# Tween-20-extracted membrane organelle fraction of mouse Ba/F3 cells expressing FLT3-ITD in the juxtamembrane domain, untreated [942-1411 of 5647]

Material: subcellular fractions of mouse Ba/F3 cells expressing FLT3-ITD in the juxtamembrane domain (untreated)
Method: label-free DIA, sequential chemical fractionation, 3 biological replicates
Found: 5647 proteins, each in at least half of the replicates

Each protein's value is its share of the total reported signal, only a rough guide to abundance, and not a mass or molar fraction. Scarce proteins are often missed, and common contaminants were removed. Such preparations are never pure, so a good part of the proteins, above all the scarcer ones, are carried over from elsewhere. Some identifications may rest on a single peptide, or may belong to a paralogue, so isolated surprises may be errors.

Mpst: 0.016%, usual location: cytoplasm and mitochondrion; Reep6: 0.016%, usual location: endoplasmic reticulum and cytoplasmic vesicle; Abce1: 0.016%, usual location: cytoplasm and mitochondrion; Snrpc: 0.016%, usual location: nucleus; Pgp: 0.016%; Mapk1: 0.016%, usual location: cytoplasm and cytoskeleton; Serhl: 0.016%, usual location: cytoplasm and perinuclear region; Dhfr: 0.016%, usual location: mitochondrion and cytoplasm; Mrpl46: 0.016%, usual location: mitochondrion; Pabpc1: 0.016%, usual location: cytoplasm and stress granule; Esyt2: 0.016%, usual location: cell membrane and endoplasmic reticulum; Rnps1: 0.016%, usual location: nucleus and cytoplasm; Fmc1: 0.016%, usual location: mitochondrion; Mrps16: 0.016%, usual location: mitochondrion; Lamtor5: 0.016%, usual location: lysosome and cytoplasm; Sec24a: 0.016%, usual location: cytoplasmic vesicle and copii-coated vesicle membrane; Rnh1: 0.016%, usual location: cytoplasm and nucleus; Mmut: 0.016%, usual location: mitochondrion and cytoplasm; Mrps9: 0.016%, usual location: mitochondrion; Yme1l1: 0.016%, usual location: mitochondrion; Ssr3: 0.016%, usual location: endoplasmic reticulum; Creld2: 0.016%, usual location: endoplasmic reticulum; Dpm1: 0.016%, usual location: endoplasmic reticulum.
Tsn: 0.016%, usual location: cytoplasm and nucleus; Bcl2l13: 0.015%, usual location: mitochondrion; Sae1: 0.015%, usual location: nucleus; Uchl5: 0.015%, usual location: cytoplasm and nucleus; Ola1: 0.015%, usual location: cytoplasm and nucleus; Pla2g4a: 0.015%, usual location: cytoplasm and Golgi; Tpp2: 0.015%, usual location: cytoplasm and nucleus; Rabac1: 0.015%, usual location: cell membrane and cytoplasm; Srsf5: 0.015%, usual location: nucleus; Qdpr: 0.015%; Srrt: 0.015%, usual location: nucleus and nucleoplasm; Ezr: 0.015%, usual location: apical cell membrane and cell projection; Agk: 0.015%, usual location: mitochondrion; Lnpep: 0.015%, usual location: cell membrane and endomembrane system; Nudt21: 0.015%, usual location: nucleus and cytoplasm; Cox7a2: 0.015%, usual location: mitochondrion; Snx1: 0.015%, usual location: endosome membrane and Golgi; Hccs: 0.015%, usual location: mitochondrion and membrane; Dbi: 0.015%, usual location: endoplasmic reticulum and Golgi; Slc1a5: 0.015%, usual location: cell membrane and melanosome; Snrpa: 0.015%, usual location: nucleus; Mrps28: 0.015%, usual location: mitochondrion; Mrpl14: 0.015%, usual location: mitochondrion.
F10: 0.015%, usual location: secreted; Ipo7: 0.015%, usual location: cytoplasm and nucleus; Snx6: 0.015%, usual location: early endosome membrane and cytoplasmic vesicle; Ppat: 0.015%; Anxa4: 0.015%, usual location: zymogen granule membrane; Dglucy: 0.015%, usual location: mitochondrion; Fdx1: 0.015%, usual location: mitochondrion; Trnt1: 0.015%, usual location: mitochondrion and cytoplasm; Faf2: 0.015%, usual location: cytoplasm and lipid droplet; Mrpl38: 0.015%, usual location: mitochondrion; Dynll2: 0.015%, usual location: cytoplasm and cytoskeleton; Hmox2: 0.015%, usual location: microsome membrane and endoplasmic reticulum; Btd: 0.015%, usual location: secreted and extracellular space; Spn: 0.015%, usual location: membrane and cell projection; Flnb: 0.015%, usual location: cytoplasm and cell cortex; Arl3: 0.015%, usual location: Golgi and cytoplasm; Hacl1: 0.015%, usual location: peroxisome; Dnajc10: 0.015%, usual location: endoplasmic reticulum; Ufd1: 0.015%, usual location: nucleus and cytoplasm; Psmb7: 0.015%, usual location: cytoplasm and nucleus; Ppp1r7: 0.015%, usual location: nucleus; Nedd8: 0.015%, usual location: nucleus; Lpcat3: 0.015%, usual location: endoplasmic reticulum.
Yars: 0.015%; Rbbp4: 0.015%, usual location: nucleus and chromosome; Mrpl39: 0.015%, usual location: mitochondrion; Rprd1b: 0.015%, usual location: nucleus; Spcs2: 0.015%, usual location: endoplasmic reticulum; Pdk3: 0.015%, usual location: mitochondrion; Coa3: 0.015%, usual location: mitochondrion; Atp6v1f: 0.015%, usual location: cytoplasmic vesicle and secretory vesicle; Actn4: 0.015%, usual location: nucleus and cytoplasm; Arhgap1: 0.015%, usual location: cytoplasm; Tbrg4: 0.015%, usual location: mitochondrion; S100a10: 0.015%; Srsf11: 0.015%; Capn1: 0.015%, usual location: cytoplasm and cell membrane; Snx5: 0.014%, usual location: endosome and early endosome; Suox: 0.014%, usual location: mitochondrion; Psmd12: 0.014%; Vps13c: 0.014%, usual location: mitochondrion and lipid droplet; Rbm14: 0.014%, usual location: nucleus and nucleolus; Mrps18b: 0.014%, usual location: mitochondrion; Desi2: 0.014%, usual location: cytoplasm; Eif4e: 0.014%, usual location: cytoplasm and p-body; Fut8: 0.014%, usual location: Golgi.
Psmd2: 0.014%; Bzw1: 0.014%; Rsl1d1: 0.014%, usual location: nucleus and nucleolus; Samsn1: 0.014%, usual location: nucleus and cytoplasm; Cpne2: 0.014%, usual location: cytoplasm and nucleus; Rps27l: 0.014%; Fads1: 0.014%, usual location: endoplasmic reticulum and mitochondrion; Sptlc1: 0.014%, usual location: endoplasmic reticulum; Ndufs7: 0.014%, usual location: mitochondrion; Ndufa8: 0.014%, usual location: mitochondrion; Isoc1: 0.014%; Mapre1: 0.014%, usual location: cytoplasm and cytoskeleton; Itga4: 0.014%, usual location: membrane; Psmb3: 0.014%, usual location: cytoplasm and nucleus; Ube2j1: 0.014%, usual location: endoplasmic reticulum; Mpdu1: 0.014%, usual location: membrane; Uso1: 0.014%, usual location: cytoplasm and cytosol; Hint2: 0.014%, usual location: mitochondrion; Alg5: 0.014%, usual location: endoplasmic reticulum; Prkar2b: 0.014%, usual location: cytoplasm and cell membrane; Psmd6: 0.014%; Mrps21: 0.014%, usual location: mitochondrion; Coq9: 0.014%, usual location: mitochondrion.
Itfg2: 0.014%, usual location: lysosome; Bzw2: 0.014%; Nenf: 0.014%, usual location: secreted and extracellular space; Stx12: 0.014%, usual location: endosome membrane and Golgi; Glrx: 0.014%, usual location: cytoplasm; Gaa: 0.014%, usual location: lysosome; Acad8: 0.014%, usual location: mitochondrion; Ddb1: 0.014%, usual location: cytoplasm and nucleus; Itgb2: 0.014%, usual location: cell membrane and membrane raft; Arl2: 0.014%, usual location: mitochondrion and cytoplasm; Hcfc1: 0.014%, usual location: nucleus and cytoplasm; Rexo2: 0.013%, usual location: mitochondrion and cytoplasm; Ddx17: 0.013%, usual location: nucleus and nucleolus; Dtymk: 0.013%; Selenbp1: 0.013%, usual location: nucleus and cytoplasm; Lsm4: 0.013%, usual location: nucleus; Gde1: 0.013%, usual location: cell membrane and cytoplasmic vesicle membrane; Ndufb11: 0.013%, usual location: mitochondrion; Psmd5: 0.013%; Cyp20a1: 0.013%, usual location: membrane; Idi1: 0.013%, usual location: peroxisome; Sugt1: 0.013%, usual location: cytoplasm and nucleus; Nadk2: 0.013%, usual location: mitochondrion.
Psme3: 0.013%, usual location: nucleus and cytoplasm; Slc7a5: 0.013%, usual location: apical cell membrane and cell membrane; Clptm1: 0.013%, usual location: membrane; Ube4a: 0.013%, usual location: cytoplasm; Ndufs8: 0.013%, usual location: mitochondrion; Rrm2: 0.013%, usual location: cytoplasm and nucleus; Apoo: 0.013%, usual location: mitochondrion and endoplasmic reticulum; Myg1: 0.013%, usual location: nucleus and nucleoplasm; Map2k1: 0.013%, usual location: cytoplasm and cytoskeleton; Ggh: 0.013%, usual location: secreted and extracellular space; Irf2bp2: 0.013%, usual location: cytoplasm and nucleus; Adam10: 0.013%, usual location: cell membrane and Golgi; Pfdn2: 0.013%, usual location: nucleus and cytoplasm; Uchl3: 0.013%, usual location: cytoplasm; Mrpl15: 0.013%, usual location: mitochondrion; Pccb: 0.013%, usual location: mitochondrion; Capns1: 0.013%, usual location: cytoplasm and cell membrane; Mtch2: 0.013%, usual location: mitochondrion; Mrpl58: 0.013%, usual location: mitochondrion; Trmt10c: 0.013%, usual location: mitochondrion; Vcl: 0.013%, usual location: cell membrane and cell junction; Pak2: 0.013%, usual location: cytoplasm and nucleus; Clip2: 0.013%, usual location: cytoplasm and cytoskeleton.
Mrpl50: 0.013%, usual location: mitochondrion; Slk: 0.013%, usual location: cytoplasm; Mthfd1: 0.013%, usual location: cytoplasm; Ubxn4: 0.013%, usual location: endoplasmic reticulum and nucleus; Csnk2b: 0.013%, usual location: nucleus; Arhgef1: 0.013%, usual location: cytoplasm and membrane; Mrps22: 0.013%, usual location: mitochondrion; Lasp1: 0.013%, usual location: cytoplasm and cell cortex; Creg1: 0.013%, usual location: secreted; Cops4: 0.013%, usual location: cytoplasm and nucleus; Psmd8: 0.013%; Eci2: 0.013%, usual location: mitochondrion and peroxisome; Mrpl21: 0.013%, usual location: mitochondrion; Mtx1: 0.013%, usual location: mitochondrion; Mrps7: 0.013%, usual location: mitochondrion; Ubxn1: 0.013%, usual location: cytoplasm; Mrps15: 0.013%, usual location: mitochondrion; Apobr: 0.013%, usual location: cell membrane; Ralb: 0.013%, usual location: cell membrane and midbody; Mrpl41: 0.013%, usual location: mitochondrion; Mrpl4: 0.013%, usual location: mitochondrion; Rabl3: 0.013%; Pofut2: 0.013%, usual location: endoplasmic reticulum and Golgi.
Ssbp1: 0.013%, usual location: mitochondrion; Alad: 0.013%, usual location: cytoplasm and cytosol; Fads2: 0.013%, usual location: endoplasmic reticulum; Bcl2l1: 0.012%, usual location: mitochondrion and nucleus; Ttc1: 0.012%; Api5: 0.012%, usual location: nucleus and cytoplasm; Grpel2: 0.012%, usual location: mitochondrion; Eif3l: 0.012%, usual location: cytoplasm; Pfdn6: 0.012%; Mapk15: 0.012%, usual location: cytoplasm and cytoskeleton; Slc9a3r1: 0.012%; Lypla1: 0.012%, usual location: cytoplasm and cell membrane; Nomo1: 0.012%, usual location: endoplasmic reticulum; Iscu: 0.012%, usual location: mitochondrion; Aip: 0.012%, usual location: cytoplasm; Cuta: 0.012%; Mrps23: 0.012%, usual location: mitochondrion; Nipsnap2: 0.012%, usual location: mitochondrion and cytoplasm; Ehd4: 0.012%, usual location: early endosome membrane and recycling endosome membrane; Msh2: 0.012%, usual location: nucleus and chromosome; Hscb: 0.012%, usual location: cytoplasm and mitochondrion; Actn1: 0.012%, usual location: cytoplasm and cytoskeleton; Rpa3: 0.012%, usual location: nucleus.
Endod1: 0.012%, usual location: secreted; Rps29: 0.012%, usual location: cytoplasm and cytosol; Rsu1: 0.012%; Fdx2: 0.012%, usual location: mitochondrion; Dync1h1: 0.012%, usual location: cytoplasm and cytoskeleton; Pabpc4: 0.012%; Npepps: 0.012%, usual location: cytoplasm and cytosol; Ddx42: 0.012%, usual location: cytoplasm and nucleus; Slc25a1: 0.012%, usual location: mitochondrion; Cstf2: 0.012%, usual location: nucleus; Bola2: 0.012%, usual location: cytoplasm and nucleus; Fmnl1: 0.012%, usual location: cytoplasm and cell membrane; 2010005H15Rik: 0.012%; Ostc: 0.012%, usual location: endoplasmic reticulum and membrane; Mcts1: 0.012%, usual location: cytoplasm; Ehd1: 0.012%, usual location: recycling endosome membrane and early endosome membrane; Ppm1g: 0.012%, usual location: nucleus and membrane; Mrps18a: 0.012%, usual location: mitochondrion; Lsm2: 0.012%, usual location: nucleus; Stk26: 0.012%, usual location: cytoplasm and Golgi; Sptlc2: 0.012%, usual location: endoplasmic reticulum; Atxn10: 0.012%, usual location: cytoplasm and perinuclear region; Plbd2: 0.012%, usual location: lysosome.
Akr1a1: 0.012%, usual location: cytoplasm and cytosol; Uqcrh: 0.012%, usual location: mitochondrion; Fnbp1: 0.012%, usual location: cytoplasm and cytoskeleton; Ctsd: 0.012%, usual location: lysosome and melanosome; Rnf126: 0.012%, usual location: cytoplasm and nucleus; Celf1: 0.012%, usual location: nucleus and cytoplasm; Rhox5: 0.012%, usual location: nucleus; Wipf1: 0.012%, usual location: cytoplasmic vesicle and cytoplasm; Mrpl45: 0.012%, usual location: mitochondrion; Sumo1: 0.012%, usual location: nucleus and cytoplasm; Bid: 0.012%, usual location: cytoplasm and mitochondrion; Clns1a: 0.012%, usual location: cytoplasm and cytosol; Tmem205: 0.012%, usual location: membrane; Bub3: 0.012%, usual location: nucleus and chromosome; Stx7: 0.012%, usual location: early endosome membrane; Slc7a1: 0.012%, usual location: cell membrane; Timm17b: 0.012%, usual location: mitochondrion; Mrps2: 0.012%, usual location: mitochondrion; Arsb: 0.012%, usual location: lysosome and cell surface; Slc25a10: 0.012%, usual location: mitochondrion; Luc7l2: 0.012%, usual location: nucleus and nucleoplasm; Eftud2: 0.012%, usual location: nucleus; Isyna1: 0.012%, usual location: cytoplasm.
Ddt: 0.012%, usual location: cytoplasm; Thumpd1: 0.012%; Nup50: 0.012%, usual location: nucleus and nuclear pore complex; Sh3bgrl3: 0.012%, usual location: cytoplasm and cytosol; Preb: 0.012%, usual location: endoplasmic reticulum and nucleus; Ncaph2: 0.012%, usual location: nucleus; Hpcal1: 0.012%, usual location: membrane; Adgrg1: 0.012%, usual location: cell membrane and secreted; Chordc1: 0.012%; Efhd2: 0.012%, usual location: membrane raft; Muc13: 0.012%, usual location: cell membrane and secreted; Sf3a1: 0.012%, usual location: nucleus; Isca2: 0.012%, usual location: mitochondrion; Casp6: 0.012%, usual location: cytoplasm and nucleus; Acy1: 0.012%, usual location: cytoplasm; Nudcd2: 0.012%, usual location: chromosome and centromere; Sec23a: 0.012%, usual location: cytoplasmic vesicle and copii-coated vesicle membrane; Adsl: 0.012%; Anxa11: 0.012%, usual location: cytoplasm and melanosome; Sdhc: 0.012%, usual location: mitochondrion; Eif2s2: 0.012%, usual location: cytoplasm and cytosol; Mrpl37: 0.012%, usual location: mitochondrion; Gpt2: 0.011%.
Adprh: 0.011%; Dnttip2: 0.011%, usual location: nucleus and nucleolus; Tcea1: 0.011%, usual location: nucleus; Abhd10: 0.011%, usual location: mitochondrion; Rdx: 0.011%, usual location: cell membrane and cytoplasm; Tmem43: 0.011%, usual location: endoplasmic reticulum and nucleus; Sec24b: 0.011%; Coq4: 0.011%, usual location: mitochondrion; Dr1: 0.011%, usual location: nucleus; Tecr: 0.011%, usual location: endoplasmic reticulum; Arfip1: 0.011%, usual location: Golgi; Psmg3: 0.011%; Clpb: 0.011%, usual location: mitochondrion; Chchd6: 0.011%, usual location: mitochondrion; Atad3: 0.011%; Snrpb2: 0.011%, usual location: nucleus; Tnfaip8: 0.011%, usual location: cytoplasm; Hist1h1a: 0.011%; Mrpl9: 0.011%, usual location: mitochondrion; Huwe1: 0.011%, usual location: cytoplasm and nucleus; Gnas: 0.011%; Prpf8: 0.011%, usual location: nucleus; Man2b2: 0.011%, usual location: secreted.
Clpx: 0.011%, usual location: mitochondrion; Vapb: 0.011%, usual location: endoplasmic reticulum; Sqle: 0.011%, usual location: microsome membrane and endoplasmic reticulum; Bax: 0.011%, usual location: mitochondrion and cytoplasm; Aimp2: 0.011%, usual location: cytoplasm and cytosol; Atl2: 0.011%, usual location: endoplasmic reticulum; Eif4g1: 0.011%, usual location: cytoplasm and nucleus; Ndufs2: 0.011%, usual location: mitochondrion; Hm13: 0.011%, usual location: endoplasmic reticulum and membrane; Was: 0.011%, usual location: cytoplasm and cytoskeleton; Dad1: 0.011%, usual location: endoplasmic reticulum; Arfgap1: 0.011%, usual location: cytoplasm and Golgi; Pdcd6: 0.011%, usual location: endoplasmic reticulum and cytoplasmic vesicle; Micos13: 0.011%, usual location: mitochondrion; Tor1a: 0.011%, usual location: endoplasmic reticulum and nucleus; Rreb1: 0.011%, usual location: nucleus; Urod: 0.011%, usual location: cytoplasm and cytosol; Pold1: 0.011%, usual location: nucleus; Sel1l: 0.011%, usual location: endoplasmic reticulum; Cdv3: 0.011%, usual location: cytoplasm; H2afy: 0.011%; Pin1: 0.011%, usual location: nucleus and cytoplasm; Psmd3: 0.011%.
Dpp3: 0.011%, usual location: cytoplasm and cytosol; Fbl: 0.011%, usual location: nucleus and nucleolus; Lias: 0.011%, usual location: mitochondrion; Hdhd5: 0.011%; Top2a: 0.011%, usual location: cytoplasm and nucleus; Dpm3: 0.011%, usual location: endoplasmic reticulum; Lyar: 0.011%, usual location: nucleus and nucleolus; Thop1: 0.011%, usual location: cytoplasm; Ddx6: 0.011%, usual location: cytoplasm and p-body; Tapbp: 0.011%, usual location: endoplasmic reticulum; Pdk1: 0.011%, usual location: mitochondrion; Hmgb3: 0.011%, usual location: nucleus and chromosome; Comt: 0.011%, usual location: cytoplasm and cell membrane; Tpr: 0.011%, usual location: nucleus and nuclear pore complex; Fam107b: 0.011%; Emilin1: 0.011%, usual location: secreted and extracellular space; Dguok: 0.011%, usual location: mitochondrion and cytoplasm; Eml2: 0.011%, usual location: cytoplasm and cytoskeleton; Nit2: 0.011%, usual location: cytoplasm; Srp14: 0.011%, usual location: cytoplasm; Acsl3: 0.011%, usual location: mitochondrion and peroxisome; Ciapin1: 0.011%, usual location: cytoplasm and nucleus; Nup93: 0.011%, usual location: nucleus and nuclear pore complex.
Atpaf2: 0.011%, usual location: mitochondrion; Mrps26: 0.011%, usual location: mitochondrion; Psmb8: 0.011%, usual location: cytoplasm and nucleus; Rpl37a: 0.011%, usual location: cytoplasm; Mrps30: 0.011%, usual location: mitochondrion; Ubqln2: 0.011%, usual location: cytoplasm and nucleus; Mettl9: 0.011%, usual location: endoplasmic reticulum and mitochondrion; Clic4: 0.011%, usual location: cytoplasm and cytoskeleton; Atp6v1b2: 0.01%, usual location: apical cell membrane and melanosome; Tnpo1: 0.01%, usual location: cytoplasm and nucleus; Pgm2: 0.01%, usual location: cytoplasm and cytosol; Apex1: 0.01%, usual location: nucleus and nucleolus; Uba6: 0.01%; Ybx3: 0.01%, usual location: cytoplasm and nucleus; Sepsecs: 0.01%, usual location: cytoplasm; Manba: 0.01%, usual location: lysosome; Arl8a: 0.01%, usual location: late endosome membrane and lysosome; Nans: 0.01%, usual location: cytoplasm; Ptpn1: 0.01%, usual location: endoplasmic reticulum; Ndufa12: 0.01%, usual location: mitochondrion; Sgta: 0.01%, usual location: cytoplasm and nucleus; Hars: 0.01%; Hdlbp: 0.01%, usual location: cytoplasm and nucleus.
Dnpep: 0.01%, usual location: cytoplasm; Tor1b: 0.01%, usual location: endoplasmic reticulum and nucleus; Ppp1ca: 0.01%, usual location: cytoplasm and nucleus; Acot8: 0.01%, usual location: peroxisome; Mrpl17: 0.01%, usual location: mitochondrion; Stt3b: 0.01%, usual location: endoplasmic reticulum; Cst3: 0.01%, usual location: secreted; Armc10: 0.01%, usual location: endoplasmic reticulum and mitochondrion; G3bp1: 0.01%, usual location: cytoplasm and cytosol; Mrpl40: 0.01%, usual location: mitochondrion; Shmt1: 0.01%, usual location: cytoplasm; Ppp3ca: 0.01%, usual location: cytoplasm and cell membrane; Poglut1: 0.01%, usual location: endoplasmic reticulum; Sar1b: 0.01%, usual location: endoplasmic reticulum and Golgi; Plin2: 0.01%, usual location: membrane and lipid droplet; Tmem14c: 0.01%, usual location: mitochondrion; Vkorc1l1: 0.01%, usual location: endoplasmic reticulum; Sacm1l: 0.01%, usual location: endoplasmic reticulum and Golgi; Nfs1: 0.01%, usual location: mitochondrion; Asf1b: 0.01%, usual location: nucleus and cytoplasm; Rpia: 0.01%; Sf3a3: 0.01%, usual location: nucleus; Lgals3bp: 0.01%, usual location: secreted and extracellular space.
Plek: 0.01%; Poldip2: 0.01%, usual location: mitochondrion and nucleus; Usp5: 0.01%, usual location: cytoplasm and stress granule; Bak1: 0.01%, usual location: mitochondrion; Ptcd3: 0.01%, usual location: mitochondrion; Pdap1: 0.01%; Pdp2: 0.01%, usual location: mitochondrion; Lipa: 0.01%, usual location: lysosome; Hsd17b11: 0.01%, usual location: endoplasmic reticulum and lipid droplet; Sf3b6: 0.01%, usual location: nucleus; Mrto4: 0.01%, usual location: nucleus and nucleolus; Cdk6: 0.01%, usual location: cytoplasm and nucleus; Ndufs6: 0.0099%, usual location: mitochondrion; Vps52: 0.0099%, usual location: Golgi and endosome membrane; Mrps17: 0.0099%, usual location: mitochondrion; Rrm1: 0.0099%, usual location: cytoplasm; Plaa: 0.0099%, usual location: nucleus and cytoplasm; Pnpt1: 0.0099%, usual location: cytoplasm and mitochondrion; Vps26b: 0.0099%, usual location: cytoplasm and membrane; Lsm7: 0.0099%, usual location: nucleus; Mrpl18: 0.0099%, usual location: mitochondrion; Aars2: 0.0099%, usual location: mitochondrion; Cbx5: 0.0099%, usual location: nucleus and chromosome.
Efcab14: 0.0098%; Impdh1: 0.0098%, usual location: cytoplasm and nucleus; Ufsp2: 0.0098%, usual location: endoplasmic reticulum and cytoplasm; Aldh3a2: 0.0098%, usual location: membrane and microsome membrane; Isoc2a: 0.0098%, usual location: cytoplasm and nucleus; Acsf3: 0.0098%, usual location: mitochondrion; Rab4a: 0.0098%, usual location: membrane and cytoplasm; Aldh4a1: 0.0098%, usual location: mitochondrion; Nudt7: 0.0098%, usual location: peroxisome; Xpot: 0.0098%, usual location: nucleus and cytoplasm; Blvrb: 0.0098%, usual location: cytoplasm; Acyp1: 0.0098%; Cisd3: 0.0098%, usual location: mitochondrion; Sptbn1: 0.0098%, usual location: cytoplasm and cytoskeleton; Gys1: 0.0098%; Sep-06: 0.0097%; Slc25a20: 0.0097%, usual location: mitochondrion; Gba: 0.0097%; Lyrm4: 0.0097%, usual location: mitochondrion and nucleus; Cox6b1: 0.0097%, usual location: mitochondrion; Hexb: 0.0097%, usual location: lysosome and cytoplasmic vesicle; Uqcr11: 0.0097%, usual location: mitochondrion; Eif2s3x: 0.0097%, usual location: cytoplasm and cytosol.
Tmed4: 0.0097%, usual location: endoplasmic reticulum; Ppil1: 0.0097%, usual location: nucleus; Lsm8: 0.0096%, usual location: nucleus; Chmp4b: 0.0096%, usual location: cytoplasm and cytosol; C3: 0.0096%, usual location: secreted and cell surface; Snrnp200: 0.0096%, usual location: nucleus; Crot: 0.0096%, usual location: peroxisome; Fcer1g: 0.0096%, usual location: cell membrane; Psmd9: 0.0096%; Dcps: 0.0096%, usual location: cytoplasm and nucleus; Yipf3: 0.0095%, usual location: cell membrane and Golgi; Bnip1: 0.0095%, usual location: endoplasmic reticulum and mitochondrion; Mrpl16: 0.0095%, usual location: mitochondrion; Copg2: 0.0095%, usual location: cytoplasm and cytosol; Mrpl34: 0.0095%, usual location: mitochondrion; Cept1: 0.0095%, usual location: endoplasmic reticulum and nucleus; Top1: 0.0095%, usual location: nucleus and nucleolus; Mrpl49: 0.0095%, usual location: mitochondrion; Dkc1: 0.0095%, usual location: nucleus and nucleolus; Emd: 0.0095%, usual location: nucleus; Kif5b: 0.0094%, usual location: cytoplasm and cytoskeleton; Ecpas: 0.0094%, usual location: endoplasmic reticulum and endosome; Qars: 0.0094%.
Adck2: 0.0094%, usual location: mitochondrion and membrane; Mrpl13: 0.0094%, usual location: mitochondrion; Ctbp1: 0.0094%, usual location: cytoplasm and nucleus; Mien1: 0.0094%, usual location: cytoplasm and cytosol; Prpf31: 0.0094%, usual location: nucleus and cajal body; Hnrnpul1: 0.0094%, usual location: nucleus; Ndufa6: 0.0094%, usual location: mitochondrion; Nipsnap3b: 0.0093%, usual location: cytoplasm and cytosol; Rab5b: 0.0093%, usual location: cell membrane and early endosome membrane; Ptpre: 0.0093%, usual location: cell membrane and cytoplasm.